Metabolite differences between the 4 cm and 2 cm root segments of wild-type Arabidopsis thaliana

Wild-type Arabidopsis thaliana roots grown for three weeks on ArtSoil were cut into segments at 2, 4 and 6 cm from the root tip. Polar metabolites were profiled by GC-MS to find out how root metabolism changes along the axis from the young tip region towards older tissue. The study links these gradients to the colonization of roots by microbes.

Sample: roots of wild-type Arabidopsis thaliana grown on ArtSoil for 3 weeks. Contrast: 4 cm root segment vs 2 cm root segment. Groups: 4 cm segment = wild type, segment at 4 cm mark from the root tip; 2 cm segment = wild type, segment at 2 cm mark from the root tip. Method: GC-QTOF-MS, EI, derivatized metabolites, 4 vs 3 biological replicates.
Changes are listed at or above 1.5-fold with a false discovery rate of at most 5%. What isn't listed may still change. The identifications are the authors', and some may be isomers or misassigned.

Of 35 compounds tested, none was higher and 3 lower in “4 cm segment” than in “2 cm segment”.

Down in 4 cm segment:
Fumaric acid: 4.6-fold, 4/4 agree; Glyceric acid: 4.6-fold, 4/4 agree; Malic acid: 4-fold, 4/4 agree.

The 4 cm segment has lower levels of fumaric and malic acid, two organic acids that Arabidopsis uses as carbon stores, and of glyceric acid, pointing to higher levels of these acids near the tip.